== Cavia porcellus TXNDC5 (Uncharacterized protein) ==

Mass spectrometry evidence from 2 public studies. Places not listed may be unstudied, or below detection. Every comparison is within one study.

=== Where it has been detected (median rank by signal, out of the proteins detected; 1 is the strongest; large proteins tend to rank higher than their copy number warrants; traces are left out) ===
* sclera: rank 590 of 6100 (1 study)
* choroid: rank 1000 of 6700 (1 study)
* cochlea: rank 720 of 1300 (1 study)
* retina: rank 1700 of 6600 (1 study)